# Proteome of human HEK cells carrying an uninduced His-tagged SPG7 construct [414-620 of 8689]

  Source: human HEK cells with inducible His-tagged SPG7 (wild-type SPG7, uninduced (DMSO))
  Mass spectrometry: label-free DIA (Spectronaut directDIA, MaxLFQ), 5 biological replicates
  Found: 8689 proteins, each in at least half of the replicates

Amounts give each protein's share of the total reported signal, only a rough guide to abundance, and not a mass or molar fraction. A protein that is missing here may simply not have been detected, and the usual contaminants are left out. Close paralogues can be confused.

  SYPL1, Synaptophysin-like protein 1 [Q16563] [490 ppm]
  PLEC, Plectin [Q15149] [490 ppm]
  PSMC3, 26S proteasome regulatory subunit 6A [P17980] [480 ppm]
  SUPT5H, Transcription elongation factor SPT5 [O00267] [470 ppm]
  FKBP1A, Peptidyl-prolyl cis-trans isomerase FKBP1A [P62942] [470 ppm]
  TNPO1, Transportin-1 [Q92973] [470 ppm]
  TMX1, Thioredoxin-related transmembrane protein 1 [Q9H3N1] [470 ppm]
  TPD52L2, Tumor protein D54 [O43399] [470 ppm]
  MSN, Moesin [P26038] [470 ppm]
  PSMD3, 26S proteasome non-ATPase regulatory subunit 3 [O43242] [470 ppm]
  SRSF10, Serine/arginine-rich splicing factor 10 [O75494] [470 ppm]
  EIF4G2, Eukaryotic translation initiation factor 4 gamma 2 [P78344] [460 ppm]
  CAPRIN1, Caprin-1 [Q14444] [460 ppm]
  SNRPD3, Small nuclear ribonucleoprotein Sm D3 [P62318] [460 ppm]
  ANXA11, Annexin A11 [P50995] [460 ppm]
  ALDH18A1, Delta-1-pyrroline-5-carboxylate synthase [P54886] [460 ppm]
  YWHAQ, 14-3-3 protein theta [P27348] [460 ppm]
  CCT6A, T-complex protein 1 subunit zeta [P40227] [460 ppm]
  XRN2, 5'-3' exoribonuclease 2 [Q9H0D6] [460 ppm]
  TIAL1, Nucleolysin TIAR [Q01085] [450 ppm]
  BLVRA, Biliverdin reductase A [P53004] [450 ppm]
  PPP2R2A, Serine/threonine-protein phosphatase 2A 55 kDa regulatory subunit B alpha isoform [P63151] [450 ppm]
  VARS1, Valine--tRNA ligase [P26640] [450 ppm]
  PRPF8, Pre-mRNA-processing-splicing factor 8 [Q6P2Q9] [450 ppm]
  CHD4, Chromodomain-helicase-DNA-binding protein 4 [Q14839] [450 ppm]
  PAICS, Bifunctional phosphoribosylaminoimidazole carboxylase/phosphoribosylaminoimidazole succinocarboxamide synthetase [P22234] [450 ppm]
  GNB1, Guanine nucleotide-binding protein G(I)/G(S)/G(T) subunit beta-1 [P62873] [450 ppm]
  CNN3, Calponin-3 [Q15417] [440 ppm]
  LRRC59, Leucine-rich repeat-containing protein 59 [Q96AG4] [440 ppm]
  COPB2, Coatomer subunit beta' [P35606] [440 ppm]
  HDLBP, Vigilin [Q00341] [440 ppm]
  COX7A2, Cytochrome c oxidase subunit 7A2, mitochondrial [P14406] [440 ppm]
  PSMC1, 26S proteasome regulatory subunit 4 [P62191] [440 ppm]
  CBR1, Carbonyl reductase [NADPH] 1 [P16152] [440 ppm]
  SAFB, Scaffold attachment factor B1 [Q15424] [440 ppm]
  PSMD13, 26S proteasome non-ATPase regulatory subunit 13 [Q9UNM6] [440 ppm]
  AIMP1, Aminoacyl tRNA synthase complex-interacting multifunctional protein 1 [Q12904] [440 ppm]
  TFRC, Transferrin receptor protein 1 [P02786] [430 ppm]
  EIF3K, Eukaryotic translation initiation factor 3 subunit K [Q9UBQ5] [430 ppm]
  HK1, Hexokinase-1 [P19367] [430 ppm]
  HPRT1, Hypoxanthine-guanine phosphoribosyltransferase [P00492] [430 ppm]
  ECH1, Delta(3,5)-Delta(2,4)-dienoyl-CoA isomerase, mitochondrial [Q13011] [430 ppm]
  HNRNPUL2, Heterogeneous nuclear ribonucleoprotein U-like protein 2 [Q1KMD3] [430 ppm]
  HADHB, Trifunctional enzyme subunit beta, mitochondrial [P55084] [430 ppm]
  IMMT, MICOS complex subunit MIC60 [Q16891] [430 ppm]
  GTPBP4, GTP-binding protein 4 [Q9BZE4] [430 ppm]
  SRP14, Signal recognition particle 14 kDa protein [P37108] [420 ppm]
  SPTBN1, Spectrin beta chain, non-erythrocytic 1 [Q01082] [420 ppm]
  PABPN1, Polyadenylate-binding protein 2 [Q86U42] [420 ppm]
  RBM14, RNA-binding protein 14 [Q96PK6] [420 ppm]
  CDK2, Cyclin-dependent kinase 2 [P24941] [420 ppm]
  PCBP1, Poly(rC)-binding protein 1 [Q15365] [420 ppm]
  ACAT1, Acetyl-CoA acetyltransferase, mitochondrial [P24752] [410 ppm]
  APEX1, DNA repair nuclease/redox regulator APEX1 [P27695] [410 ppm]
  FDPS, Farnesyl pyrophosphate synthase [P14324] [410 ppm]
  SRSF9, Serine/arginine-rich splicing factor 9 [Q13242] [410 ppm]
  CSDE1, Cold shock domain-containing protein E1 [O75534] [410 ppm]
  SMC4, Structural maintenance of chromosomes protein 4 [Q9NTJ3] [410 ppm]
  SRP9, Signal recognition particle 9 kDa protein [P49458] [410 ppm]
  UBE2L3, Ubiquitin-conjugating enzyme E2 L3 [P68036] [400 ppm]
  PSMD11, 26S proteasome non-ATPase regulatory subunit 11 [O00231] [400 ppm]
  CCAR2, Cell cycle and apoptosis regulator protein 2 [Q8N163] [400 ppm]
  TXNRD1, Thioredoxin reductase 1, cytoplasmic [Q16881] [400 ppm]
  DDX18, ATP-dependent RNA helicase DDX18 [Q9NVP1] [400 ppm]
  RPS15, Small ribosomal subunit protein uS19 [P62841] [400 ppm]
  HNRNPH3, Heterogeneous nuclear ribonucleoprotein H3 [P31942] [400 ppm]
  SMC3, Structural maintenance of chromosomes protein 3 [Q9UQE7] [400 ppm]
  PITPNB, Phosphatidylinositol transfer protein beta isoform [P48739] [400 ppm]
  FHL1, Four and a half LIM domains protein 1 [Q13642] [390 ppm]
  EZR, Ezrin [P15311] [390 ppm]
  COPZ1, Coatomer subunit zeta-1 [P61923] [390 ppm]
  G6PD, Glucose-6-phosphate 1-dehydrogenase [P11413] [390 ppm]
  ILF2, Interleukin enhancer-binding factor 2 [Q12905] [390 ppm]
  CHCHD3, MICOS complex subunit MIC19 [Q9NX63] [390 ppm]
  GCN1, Stalled ribosome sensor GCN1 [Q92616] [390 ppm]
  ALDH1A2, Retinal dehydrogenase 2 [O94788] [390 ppm]
  QARS1, Glutamine--tRNA ligase [P47897] [390 ppm]
  WDR18, WD repeat-containing protein 18 [Q9BV38] [390 ppm]
  DYNC1LI2, Cytoplasmic dynein 1 light intermediate chain 2 [O43237] [390 ppm]
  MYEF2, Myelin expression factor 2 [Q9P2K5] [390 ppm]
  SMARCA5, SWI/SNF-related matrix-associated actin-dependent regulator of chromatin subfamily A member 5 [O60264] [390 ppm]
  PDCD6IP, Programmed cell death 6-interacting protein [Q8WUM4] [380 ppm]
  ACP1, Low molecular weight phosphotyrosine protein phosphatase [P24666] [380 ppm]
  IQGAP1, Ras GTPase-activating-like protein IQGAP1 [P46940] [380 ppm]
  PRPF6, Pre-mRNA-processing factor 6 [O94906] [380 ppm]
  PSIP1, PC4 and SFRS1-interacting protein [O75475] [380 ppm]
  ATP5F1C, ATP synthase F(1) complex subunit gamma, mitochondrial [P36542] [380 ppm]
  NPEPPS, Puromycin-sensitive aminopeptidase [P55786] [380 ppm]
  NAPA, Alpha-soluble NSF attachment protein [P54920] [380 ppm]
  SF3A3, Splicing factor 3A subunit 3 [Q12874] [380 ppm]
  EMD, Emerin [P50402] [380 ppm]
  EIF5B, Eukaryotic translation initiation factor 5B [O60841] [370 ppm]
  CALD1, Caldesmon [Q05682] [370 ppm]
  GPS1, COP9 signalosome complex subunit 1 [Q13098] [370 ppm]
  COPG1, Coatomer subunit gamma-1 [Q9Y678] [370 ppm]
  IDH3A, Isocitrate dehydrogenase [NAD] subunit alpha, mitochondrial [P50213] [370 ppm]
  CCDC124, Coiled-coil domain-containing protein 124 [Q96CT7] [360 ppm]
  NMT1, Glycylpeptide N-tetradecanoyltransferase 1 [P30419] [360 ppm]
  NOP2, 28S rRNA (cytosine(4447)-C(5))-methyltransferase [P46087] [360 ppm]
  ANP32E, Acidic leucine-rich nuclear phosphoprotein 32 family member E [Q9BTT0] [360 ppm]
  NSUN2, RNA cytosine C(5)-methyltransferase NSUN2 [Q08J23] [360 ppm]
  GLO1, Lactoylglutathione lyase [Q04760] [360 ppm]
  EPB41L2, Band 4.1-like protein 2 [O43491] [360 ppm]
  SLC3A2, Amino acid transporter heavy chain SLC3A2 [P08195] [360 ppm]
  RAB21, Ras-related protein Rab-21 [Q9UL25] [360 ppm]
  CHD5, Chromodomain-helicase-DNA-binding protein 5 [Q8TDI0] [360 ppm]
  CRKL, Crk-like protein [P46109] [360 ppm]
  HMGB3, High mobility group protein B3 [O15347] [360 ppm]
  ARL1, ADP-ribosylation factor-like protein 1 [P40616] [360 ppm]
  LMAN1, Protein ERGIC-53 [P49257] [360 ppm]
  SF1, Splicing factor 1 [Q15637] [360 ppm]
  SMC1A, Structural maintenance of chromosomes protein 1A [Q14683] [350 ppm]
  RPS10, Small ribosomal subunit protein eS10 [P46783] [350 ppm]
  PSMA2, Proteasome subunit alpha type-2 [P25787] [350 ppm]
  DDX6, Probable ATP-dependent RNA helicase DDX6 [P26196] [350 ppm]
  ECHS1, Enoyl-CoA hydratase, mitochondrial [P30084] [350 ppm]
  GLUD1, Glutamate dehydrogenase 1, mitochondrial [P00367] [350 ppm]
  KPNA2, Importin subunit alpha-1 [P52292] [350 ppm]
  ADSL, Adenylosuccinate lyase [P30566] [350 ppm]
  CAD, Multifunctional protein CAD [P27708] [350 ppm]
  CKAP4, Cytoskeleton-associated protein 4 [Q07065] [350 ppm]
  PFAS, Phosphoribosylformylglycinamidine synthase [O15067] [350 ppm]
  KIF5C, Kinesin heavy chain isoform 5C [O60282] [340 ppm]
  UPF1, Regulator of nonsense transcripts 1 [Q92900] [340 ppm]
  CBX3, Chromobox protein homolog 3 [Q13185] [340 ppm]
  LMNB2, Lamin-B2 [Q03252] [340 ppm]
  SAFB2, Scaffold attachment factor B2 [Q14151] [340 ppm]
  GTF2I, General transcription factor II-I [P78347] [340 ppm]
  REEP5, Receptor expression-enhancing protein 5 [Q00765] [340 ppm]
  UBE2K, Ubiquitin-conjugating enzyme E2 K [P61086] [340 ppm]
  EIF1AX, Eukaryotic translation initiation factor 1A, X-chromosomal [P47813] [340 ppm]
  KHDRBS1, KH domain-containing, RNA-binding, signal transduction-associated protein 1 [Q07666] [340 ppm]
  TMEM109, Voltage-gated monoatomic cation channel TMEM109 [Q9BVC6] [340 ppm]
  EMG1, Ribosomal RNA small subunit methyltransferase NEP1 [Q92979] [340 ppm]
  DNM2, Dynamin-2 [P50570] [340 ppm]
  PSMD12, 26S proteasome non-ATPase regulatory subunit 12 [O00232] [340 ppm]
  WDR1, WD repeat-containing protein 1 [O75083] [340 ppm]
  KARS1, Lysine--tRNA ligase [Q15046] [340 ppm]
  TES, Testin [Q9UGI8] [340 ppm]
  AFG3L2, Mitochondrial inner membrane m-AAA protease component AFG3L2 [Q9Y4W6] [340 ppm]
  TXNDC5, Thioredoxin domain-containing protein 5 [Q8NBS9] [340 ppm]
  STT3A, Dolichyl-diphosphooligosaccharide--protein glycosyltransferase subunit STT3A [P46977] [340 ppm]
  HDGF, Hepatoma-derived growth factor [P51858] [330 ppm]
  BLMH, Bleomycin hydrolase [Q13867] [330 ppm]
  APMAP, Adipocyte plasma membrane-associated protein [Q9HDC9] [330 ppm]
  UAP1, UDP-N-acetylhexosamine pyrophosphorylase [Q16222] [330 ppm]
  FKBP5, Peptidyl-prolyl cis-trans isomerase FKBP5 [Q13451] [330 ppm]
  EPPK1, Epiplakin [P58107] [330 ppm]
  RBM25, RNA-binding protein 25 [P49756] [330 ppm]
  ISYNA1, Inositol-3-phosphate synthase 1 [Q9NPH2] [330 ppm]
  MCM3, DNA replication licensing factor MCM3 [P25205] [330 ppm]
  EIF3F, Eukaryotic translation initiation factor 3 subunit F [O00303] [330 ppm]
  COX5B, Cytochrome c oxidase subunit 5B, mitochondrial [P10606] [330 ppm]
  CAPZB, F-actin-capping protein subunit beta [P47756] [330 ppm]
  USP10, Ubiquitin carboxyl-terminal hydrolase 10 [Q14694] [330 ppm]
  HSPA4L, Heat shock 70 kDa protein 4L [O95757] [330 ppm]
  NUP205, Nuclear pore complex protein Nup205 [Q92621] [330 ppm]
  SRP68, Signal recognition particle subunit SRP68 [Q9UHB9] [330 ppm]
  ARPC2, Actin-related protein 2/3 complex subunit 2 [O15144] [330 ppm]
  UGP2, UTP--glucose-1-phosphate uridylyltransferase [Q16851] [330 ppm]
  HNRNPDL, Heterogeneous nuclear ribonucleoprotein D-like [O14979] [330 ppm]
  PSMD6, 26S proteasome non-ATPase regulatory subunit 6 [Q15008] [330 ppm]
  TTLL12, Tubulin--tyrosine ligase-like protein 12 [Q14166] [330 ppm]
  SON, Protein SON [P18583] [320 ppm]
  CLIC1, Chloride intracellular channel protein 1 [O00299] [320 ppm]
  EIF3G, Eukaryotic translation initiation factor 3 subunit G [O75821] [320 ppm]
  PYGB, Glycogen phosphorylase, brain form [P11216] [320 ppm]
  HMGA1, High mobility group protein HMG-I/HMG-Y [P17096] [320 ppm]
  DLST, Dihydrolipoyllysine-residue succinyltransferase component of 2-oxoglutarate dehydrogenase complex, mitochondrial [P36957] [320 ppm]
  RAB18, Ras-related protein Rab-18 [Q9NP72] [320 ppm]
  PSMB2, Proteasome subunit beta type-2 [P49721] [320 ppm]
  CADM1, Cell adhesion molecule 1 [Q9BY67] [320 ppm]
  DLD, Dihydrolipoyl dehydrogenase, mitochondrial [P09622] [310 ppm]
  SBDS, Ribosome maturation protein SBDS [Q9Y3A5] [310 ppm]
  AGO2, Protein argonaute-2 [Q9UKV8] [310 ppm]
  PSMA3, Proteasome subunit alpha type-3 [P25788] [310 ppm]
  EEF1E1, Eukaryotic translation elongation factor 1 epsilon-1 [O43324] [310 ppm]
  ADAR, Double-stranded RNA-specific adenosine deaminase [P55265] [310 ppm]
  TARDBP, TAR DNA-binding protein 43 [Q13148] [310 ppm]
  TAF15, TATA-binding protein-associated factor 2N [Q92804] [310 ppm]
  RPL38, Large ribosomal subunit protein eL38 [P63173] [310 ppm]
  RPL3, Large ribosomal subunit protein uL3 [P39023] [310 ppm]
  TLN1, Talin-1 [Q9Y490] [310 ppm]
  BANF1, Barrier-to-autointegration factor [O75531] [310 ppm]
  MSH6, DNA mismatch repair protein Msh6 [P52701] [310 ppm]
  IPO4, Importin-4 [Q8TEX9] [300 ppm]
  EIF3D, Eukaryotic translation initiation factor 3 subunit D [O15371] [300 ppm]
  PFKM, ATP-dependent 6-phosphofructokinase, muscle type [P08237] [300 ppm]
  HCFC1, Host cell factor 1 [P51610] [300 ppm]
  PFDN2, Prefoldin subunit 2 [Q9UHV9] [300 ppm]
  PSMB6, Proteasome subunit beta type-6 [P28072] [300 ppm]
  PPP3CB, Serine/threonine-protein phosphatase 2B catalytic subunit beta isoform [P16298] [300 ppm]
  SDHB, Succinate dehydrogenase [ubiquinone] iron-sulfur subunit, mitochondrial [P21912] [300 ppm]
  PSAT1, Phosphoserine aminotransferase [Q9Y617] [300 ppm]
  MAD2L1, Mitotic spindle assembly checkpoint protein MAD2A [Q13257] [300 ppm]
  EIF2S3/EIF2S3B, Eukaryotic translation initiation factor 2 subunit 3 [P41091] [290 ppm]
  PPP1CA, Serine/threonine-protein phosphatase PP1-alpha catalytic subunit [P62136] [290 ppm]
  CPSF6, Cleavage and polyadenylation specificity factor subunit 6 [Q16630] [290 ppm]
  LGALS3BP, Galectin-3-binding protein [Q08380] [290 ppm]
  LRRC40, Leucine-rich repeat-containing protein 40 [Q9H9A6] [290 ppm]
  CMPK1, UMP-CMP kinase [P30085] [290 ppm]
  ZNF326, DBIRD complex subunit ZNF326 [Q5BKZ1] [290 ppm]
  LETM1, Mitochondrial proton/calcium exchanger protein [O95202] [290 ppm]
  RGPD8, RANBP2-like and GRIP domain-containing protein 8 [O14715] [290 ppm]
  PSMD14, 26S proteasome non-ATPase regulatory subunit 14 [O00487] [290 ppm]
  CNP, 2',3'-cyclic-nucleotide 3'-phosphodiesterase [P09543] [290 ppm]
  TCERG1, Transcription elongation regulator 1 [O14776] [290 ppm]